**SLC43A3 (Solute carrier family 43 member 3), Sus scrofa**

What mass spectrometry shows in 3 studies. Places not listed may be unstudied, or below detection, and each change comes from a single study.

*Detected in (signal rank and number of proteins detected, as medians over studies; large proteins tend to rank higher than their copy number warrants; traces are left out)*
- cecum | rank 1300 of 3500 (1 study)
- anterior pituitary cells | rank 2100 of 6400 (1 study)
- proximal colon | rank 1600 of 3500 (1 study)
- lung | rank 3200 of 4600 (1 study)